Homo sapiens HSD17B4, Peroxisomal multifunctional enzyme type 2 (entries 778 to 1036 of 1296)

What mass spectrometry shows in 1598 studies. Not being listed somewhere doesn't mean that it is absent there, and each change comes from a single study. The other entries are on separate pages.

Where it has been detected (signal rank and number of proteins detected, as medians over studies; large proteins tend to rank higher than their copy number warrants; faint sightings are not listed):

- white matter [#830 of 2600 (5 studies, 360 to 1000)]
- head and neck squamous cell carcinoma tumor [#1600 of 9200 (1 study)]
- KG-1a cells [#1300 of 6000 (1 study)]
- KURAMOCHI cells [#1200 of 5100 (1 study)]
- cerebellar white matter [#510 of 890 (1 study)]
- stem cell-derived cardiomyocyte aggregates [#1100 of 4000 (1 study)]
- MO3.13 cells [#840 of 2400 (2 studies, 580 to 1100)]
- ECRF24 cells [#980 of 3300 (1 study)]
- KGN cells [#1100 of 4100 (3 studies, 540 to 1300)]
- intervertebral disc [#660 of 1400 (1 study)]
- SUP-T1 cells [#930 of 2700 (2 studies, 630 to 1200)]
- type 1 skeletal muscle fibers [#780 of 1900 (1 study)]
- striatum [#520 of 840 (1 study)]
- medulla oblongata [#990 of 2900 (1 study)]
- NCI-H1650 cells [#1100 of 3300 (1 study)]
- RC-K8 cells [#1700 of 7800 (1 study)]
- CD8+ T cell clones [#1000 of 2800 (1 study)]
- CCRF-CEM cells [#1100 of 3600 (1 study)]
- HEL cells [#1400 of 5500 (1 study)]
- ACHN cells [#1100 of 3400 (1 study)]
- teratoma [#1100 of 3400 (1 study)]
- SK-N-BE(2)-C cells [#1300 of 4700 (1 study)]
- SW480 and SW620 cells [#1200 of 3700 (1 study)]
- T cells [#1200 of 3700 (7 studies, 820 to 1300)]
- feces (microbial community with Homo sapiens) [#760 of 1600 (1 study)]
- A549-ACE2 cells (Homo sapiens with Severe acute respiratory syndrome-related coronavirus) [#1500 of 5700 (1 study)]
- temporal lobe [#1200 of 3800 (1 study)]
- subplate [#560 of 830 (1 study)]
- placenta [#780 of 1600 (3 studies, 230 to 920)]
- parietal cortex [#1200 of 3700 (1 study)]
- cerebellar cortex [#670 of 1100 (2 studies, 520 to 810)]
- blastocyst [#1500 of 5800 (1 study)]
- dorsolateral prefrontal cortex [#1100 of 2800 (1 study)]
- OSU-CLL cells [#580 of 840 (1 study)]
- epiretinal membrane [#670 of 1200 (1 study)]
- HPB-ALL cells [#1100 of 3200 (1 study)]
- B-ALL cells [#860 of 1800 (1 study)]
- HMEC-1 cells [#1200 of 3300 (1 study)]
- type 2 skeletal muscle fibers [#890 of 1900 (1 study)]
- HSC-6 cells [#1200 of 3200 (1 study)]
- tonsil [#1200 of 3600 (2 studies)]
- interventricular septum [#1500 of 5400 (1 study)]
- HK-2 cells (Homo sapiens with Severe acute respiratory syndrome coronavirus 2) [#1400 of 4300 (1 study)]
- right atrial appendage [#1300 of 3900 (1 study)]
- B cells [#1100 of 2900 (3 studies, 780 to 1200)]
- blood [#1200 of 3400 (1 study)]
- aortic smooth muscle cells [#1500 of 5300 (1 study)]
- colon submucosa/wall [#1200 of 3000 (1 study)]
- 143B cells [#1400 of 4500 (1 study)]
- intestine [#1100 of 2400 (2 studies, 700 to 1400)]
- pancreatic stroma [#1000 of 2000 (1 study)]
- induced regulatory T cells [#1300 of 3500 (1 study)]
- LUHMES cells [#1600 of 4700 (2 studies, 1200 to 1900)]
- aortic valve [#1400 of 3800 (1 study)]
- muscle-tendon tissue [#1300 of 3000 (1 study)]
- CD8+ T cells [#1200 of 2600 (3 studies, 480 to 1200)]
- activated CD4+ T cells [#1400 of 3400 (1 study)]
- oral squamous cell carcinoma tissue [#960 of 1700 (1 study)]
- appendix [#1100 of 2000 (1 study)]
- H1975 cells [#1300 of 3000 (1 study)]
- skeletal muscle [#1300 of 3000 (9 studies, middle half 1100 to 1600)]
- mural thrombus [#990 of 1700 (1 study)]
- WaGa cells (Homo sapiens with Merkel cell polyomavirus) [#1600 of 4200 (1 study)]
- anterior lens capsule [#1800 of 5500 (1 study)]
- kidney organoids [#1500 of 3800 (2 studies, 750 to 2300)]
- mitral valve [#1400 of 3000 (1 study)]
- amygdala [#1000 of 1700 (1 study)]
- skeletal muscle fibers [#1200 of 2200 (5 studies, 880 to 1400)]
- lung airway cells [#980 of 1500 (1 study)]
- memory T cells [#1900 of 5500 (1 study)]
- femoral artery [#1600 of 3600 (1 study)]
- ocular surface [#1000 of 1600 (1 study)]
- MDA-MB-436 cells [#1100 of 1600 (1 study)]
- frontal lobe [#1500 of 3000 (1 study)]
- gingival crevicular fluid (Homo sapiens with microbial community) [#1400 of 2500 (1 study)]
- seminal vesicle [#1200 of 1800 (1 study)]
- OMM2.5 cells [#1600 of 3400 (1 study)]
- soleus muscle [#1900 of 4700 (2 studies, 1500 to 2300)]
- anus [#1400 of 2600 (1 study)]
- PANC-1 and stellate cell co-culture [#1300 of 2000 (1 study)]
- PeTa cells [#1800 of 3700 (1 study)]
- CD3+ T cells [#1600 of 3100 (1 study)]
- OMM2.3 cells [#1700 of 3300 (1 study)]
- BeWo b30 cells [#1900 of 4000 (1 study)]
- HD-MB03 cells [#2000 of 4300 (2 studies)]
- infrarenal aorta [#1500 of 2300 (1 study)]
- thymus [#1700 of 3100 (1 study)]
- AMO-1 cells [#2000 of 3900 (2 studies, 1600 to 2300)]
- naive T cells [#2300 of 5400 (1 study)]
- HCT-15 cells [#2400 of 5900 (2 studies, 1100 to 3800)]
- BT-20 cells [#2000 of 4000 (1 study)]
- melanoma tumor [#1700 of 2700 (1 study)]
- spleen [#1900 of 3200 (1 study)]
- conventional CD4+ T cells [#2100 of 3000 (1 study)]

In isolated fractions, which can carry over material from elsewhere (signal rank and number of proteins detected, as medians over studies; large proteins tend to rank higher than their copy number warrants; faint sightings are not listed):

- angular gyrus, sarkosyl-insoluble fraction [#15 of 7500 (1 study)]
- cerebral cortex, sarkosyl-insoluble fraction [#12 of 1800 (1 study)]
- retinal pigment epithelium, mitochondria-enriched fraction [#30 of 4100 (1 study)]
- liver, low-speed pellet [#36 of 3600 (1 study)]
- adipocytes, mitochondria [#38 of 2000 (1 study)]
- glioblastoma cells, mitochondria-associated membranes [#110 of 7500 (1 study)]
- liver, microsomes [#84 of 3800 (1 study)]
- metastatic melanoma tissue, extracellular vesicles [#130 of 6000 (1 study)]
- PC-3 cells, membranes [#120 of 4600 (1 study)]
- HepG2 cells, mitochondria [#76 of 1700 (1 study)]
- K562 cells, mitochondria [#110 of 3100 (1 study)]
- glomerulus, cellular fraction [#92 of 2300 (1 study)]
- HEK293T cells, REEP5-positive ER membrane vesicles [#120 of 3700 (1 study)]
- fibroblasts, mitochondria [#100 of 2300 (1 study)]
- NCI-H358 cells in decellularized lung scaffold, extracellular matrix extract (Homo sapiens with Rattus norvegicus) [#110 of 3000 (1 study)]
- HEK293F cells, microsomes [#130 of 3500 (1 study)]
- kidney organoids, cellular fraction [#140 of 4100 (1 study)]
- HEK293T cells, microsomes [#180 of 6400 (1 study)]
- THP-1 macrophages, lipid droplets [#91 of 1600 (1 study)]
- skin, amyloid fibril extract [#100 of 1900 (1 study)]
- iPSC-derived cortical neurons, insoluble fraction [#150 of 3200 (1 study)]
- NCCIT cells, membranes [#150 of 3400 (1 study)]
- HEK293T cells, gel filtration complex fractions [#110 of 1500 (1 study)]
- fibroblasts, organelles [#230 of 6700 (1 study)]
- BEAS-2B cells, nucleus [#170 of 3600 (1 study)]
- HEK293 cells, mitochondria [#150 of 2900 (7 studies, 63 to 440)]
- angular gyrus, Sarkosyl-soluble fraction [#190 of 4000 (1 study)]
- spinal cord, synaptoneurosomes [#230 of 5500 (1 study)]
- fibroblasts, organelles (Homo sapiens with Murine respirovirus) [#260 of 6700 (1 study)]
- HEK293 cells, soluble fraction [#210 of 4300 (1 study)]
- HEK293T cells, SEC61b-positive ER membrane vesicles [#130 of 1700 (1 study)]
- lung adenocarcinoma cell lines, membranes [#150 of 2200 (1 study)]
- K562 cells, mitochondria insoluble fraction [#170 of 2700 (1 study)]
- kidney tubulointerstitium, cellular fraction [#150 of 2000 (1 study)]
- engineered vascular tissue, ECM-enriched extract (guanidine) [#290 of 7800 (1 study)]
- K562 cells, lysosomal insoluble fraction [#200 of 3600 (1 study)]
- HL-60 cells, nucleus [#120 of 1300 (1 study)]
- Caco-2 cells, membranes [#180 of 2600 (1 study)]
- HEK293F cells, cytoplasm [#280 of 5700 (1 study)]
- U2OS cells, mitochondria [#170 of 2100 (1 study)]
- K562 cells, lysosomes [#230 of 3700 (1 study)]
- PNT2 cells, membranes [#210 of 3000 (1 study)]
- MCF7 cells, membrane and organelle fraction [#160 of 1800 (1 study)]
- liver, RIPA-soluble fraction [#180 of 2200 (1 study)]
- pancreatic cancer cell lines, cell surface [#240 of 3600 (1 study)]
- liver, mitochondria [#87 of 480 (1 study)]
- HCT116 cells, nucleus [#220 of 3100 (4 studies, 160 to 600)]
- kidney organoids, extracellular matrix [#240 of 3500 (1 study)]
- SH-SY5Y cells, cell surface [#200 of 2300 (1 study)]
- brain, sarkosyl-insoluble fraction [#210 of 2500 (1 study)]
- UM-UC-3 cells, extracellular matrix [#110 of 650 (1 study)]
- blood plasma, extracellular vesicles [#220 of 2700 (2 studies, 170 to 280)]
- N/TERT keratinocytes, cell surface [#240 of 2800 (1 study)]
- HEK293T cells, lysosomes [#230 of 2700 (1 study)]
- trophectoderm stem cells, nanovesicles [#210 of 2100 (1 study)]
- A549 cells, early endosomes (Homo sapiens with Influenza A virus) [#400 of 7400 (1 study)]
- MOLM-13 cells, mitochondria [#210 of 2100 (1 study)]
- HAP1 cells, mitochondria [#240 of 2700 (1 study)]
- engineered vascular tissue, soluble extract [#430 of 8100 (1 study)]
- LAPC-4 cells, extracellular vesicles [#360 of 5600 (1 study)]
- fibroblasts, nucleus [#390 of 6600 (1 study)]
- KBM-7 cells, chromatin [#280 of 3200 (1 study)]
- fibroblasts, nucleus (Homo sapiens with Murine respirovirus) [#400 of 6600 (1 study)]
- HCT116 cells, membranes [#290 of 3100 (2 studies, 220 to 360)]
- HEK293T cells, mitochondria [#270 of 2800 (2 studies, 220 to 330)]
- SH-SY5Y cells, extracellular neuromelanin-like granules [#230 of 1900 (1 study)]
- virions (Human betaherpesvirus 5 with Homo sapiens) [#260 of 2300 (2 studies, 180 to 340)]
- cerebral cortex, microvessels [#430 of 6100 (1 study)]
- SH-SY5Y cells, mitochondria [#300 of 3000 (1 study)]
- circulating angiogenic cells, culture medium [#180 of 1100 (1 study)]
- lung, insoluble fraction [#210 of 1400 (1 study)]
- activated naive B cells, organelles [#130 of 470 (1 study)]
- lung, soluble fraction [#280 of 2300 (1 study)]
- RPMI 8226 cells, cell surface [#320 of 2900 (2 studies, 260 to 380)]
- HEK293F cells, sucrose cushion pellet [#280 of 2000 (1 study)]
- virions (Zaire ebolavirus with Homo sapiens) [#360 of 3300 (1 study)]
- naive pluripotent stem cells, chromatin [#470 of 5600 (1 study)]
- U2OS cells, mitochondria-enriched membranes [#390 of 3900 (1 study)]
- MCF7 cells, nucleus [#200 of 980 (1 study)]
- LNCaP cells, extracellular vesicles [#390 of 3800 (1 study)]
- cerebral cortex, synaptoneurosomes [#470 of 5400 (1 study)]
- ARPE-19 cells, early endosomes [#330 of 2600 (1 study)]
- MCF-7 cells, extracellular vesicles [#300 of 2100 (1 study)]
- C-33 A cells, cytoplasm [#320 of 2300 (1 study)]
- induced pluripotent stem cells, mitochondria-enriched membranes [#380 of 3300 (1 study)]
- liver, S9 fraction [#200 of 850 (1 study)]
- Huh7 cells, nucleus [#440 of 4200 (1 study)]
- Huh7 cells, cytoplasm [#520 of 5700 (1 study)]
- HCT116 cells, cytoplasm [#360 of 2700 (1 study)]
- K562 cells, NP-40-soluble fraction [#510 of 5400 (1 study)]
- foreskin fibroblasts, cytoplasm [#560 of 5900 (1 study)]
- IMR-90 cells, lysosomes [#260 of 1300 (1 study)]
- HEK293T cells, extracellular vesicles [#470 of 4200 (1 study)]
- liver, RIPA-insoluble fraction [#290 of 1600 (1 study)]
- plasma cells, cell surface [#450 of 3500 (1 study)]
- KM12L4a cells, culture medium [#400 of 2700 (1 study)]
- NB-EBC1 cells, plasma membrane [#540 of 5000 (1 study)]
- pancreatic cancer cell lines, nucleus [#410 of 2800 (1 study)]
- IMR-90 cells, insoluble fraction [#660 of 7300 (1 study)]
- gastric mucus, mucus [#240 of 970 (1 study)]
- cingulate gyrus, sarkosyl-insoluble fraction [#260 of 1100 (1 study)]
- HEK293T cells, FUS droplets [#380 of 2400 (1 study)]
- TOM-1 cells, cell surface [#380 of 2300 (1 study)]
- substantia nigra pars compacta, neuromelanin granules [#280 of 1200 (1 study)]
- T24 cells, extracellular matrix [#250 of 880 (1 study)]
- SUP-B15 cells, cell surface [#400 of 2300 (1 study)]
- Caco-2 cells, extracellular vesicles [#350 of 1700 (1 study)]
- A549 cells, late endosomes (Homo sapiens with Influenza A virus) [#720 of 7200 (1 study)]
- 16HBE14o- cells, microvesicles [#530 of 3800 (1 study)]
- kidney tubulointerstitium, extracellular matrix-enriched fraction [#340 of 1500 (1 study)]
- SiHa cells, cytoplasm [#410 of 2200 (1 study)]
- bronchial epithelial cells, mucus [#570 of 4000 (1 study)]
- iPSC-derived cardiac fibroblast matrix, decellularized extracellular matrix [#690 of 5700 (1 study)]
- BV-173 cells, cell surface [#470 of 2500 (1 study)]
- platelets, secretome [#410 of 1900 (1 study)]
- HEK293 cells, exported nanoparticle-condensate complexes [#480 of 2500 (1 study)]
- HCT116 cells, mitochondria [#410 of 1900 (2 studies, 240 to 580)]
- HEK293 cells, nucleoplasm [#600 of 3700 (2 studies, 280 to 920)]
- Caco-2 cells, culture medium [#460 of 2000 (1 study)]
- HL-60 cells, SMA-resistant membranes [#380 of 1400 (1 study)]
- Jurkat cells, extracellular vesicles [#700 of 4600 (1 study)]
- MDA-MB-231 cells, nucleus [#710 of 4600 (1 study)]
- Kelly cells, plasma membrane [#610 of 3400 (1 study)]
- retina, RIPA buffer extract [#710 of 4600 (1 study)]
- BEAS-2B cells, cytoplasm [#650 of 3800 (1 study)]
- frontal cortex, sarkosyl-insoluble fraction [#500 of 2100 (1 study)]
- pancreatic cancer cell lines, culture medium [#460 of 1800 (1 study)]
- NBL-S cells, plasma membrane [#760 of 4800 (1 study)]
- NLF cells, plasma membrane [#730 of 4300 (1 study)]
- pancreatic stellate cells, cell surface [#490 of 1800 (1 study)]
- hippocampus, RIPA buffer extract [#760 of 4200 (1 study)]
- BLaER1 cells, chromatin [#810 of 4800 (1 study)]
- H1299 cells, nuclear inclusions [#690 of 3300 (1 study)]
- rhabdomyosarcoma cells, membranes [#820 of 4500 (1 study)]
- IMR-90 cells, soluble fraction [#1000 of 7100 (1 study)]
- PC-3 cells, extracellular vesicles [#740 of 3600 (1 study)]
- lung, extracellular vesicles [#540 of 1800 (1 study)]
- HEK293F cells, nucleus [#900 of 5100 (1 study)]
- U2OS cells, mitochondrial membranes [#760 of 3600 (1 study)]
- nasal epithelial cells, mucus [#800 of 4000 (1 study)]
- IMR-5 cells, plasma membrane [#850 of 4500 (1 study)]
- SK-N-AS cells, plasma membrane [#840 of 4400 (1 study)]
- umbilical vein endothelial cells, mitochondria [#700 of 2900 (1 study)]
- neuroblastoma xenograft, plasma membrane [#860 of 4400 (1 study)]
- brain white matter, myelin [#880 of 4600 (1 study)]
- HBEC34-KT cells, culture medium [#930 of 5000 (1 study)]
- L363 cells, cell surface [#720 of 3000 (1 study)]
- SH-SY5Y cells, plasma membrane [#900 of 4600 (1 study)]
- brain microvascular endothelial cells, extracellular vesicles [#720 of 2900 (1 study)]
- KE-37 cells, centrosomes [#750 of 3000 (1 study)]
- SK-BR-3 cells, membranes [#680 of 2500 (1 study)]
- DOK cells, migrasomes [#680 of 2300 (1 study)]
- myoblasts, membranes [#790 of 3000 (1 study)]
- RS4;11 cells, cell surface [#760 of 2600 (1 study)]
- U2OS cells, nucleus [#840 of 3100 (1 study)]
- vascular smooth muscle cells, extracellular vesicles [#960 of 3900 (1 study)]
- fibroblasts, mitochondria-enriched membranes [#870 of 3100 (1 study)]
- white matter, extracellular vesicles [#930 of 3500 (1 study)]
- hippocampus, lysis buffer extract [#1000 of 4300 (1 study)]
- SK-N-BE(2)-C cells, plasma membrane [#1200 of 4900 (1 study)]
- RPE1 cells, chromatin [#1200 of 4600 (1 study)]
- NGP cells, plasma membrane [#1300 of 5500 (1 study)]
- MDA-MB-231 cells, membranes [#1200 of 4300 (1 study)]
- fibroblasts, cytosol (Homo sapiens with Murine respirovirus) [#1700 of 5900 (1 study)]
- fibroblasts, cytosol [#1800 of 6100 (1 study)]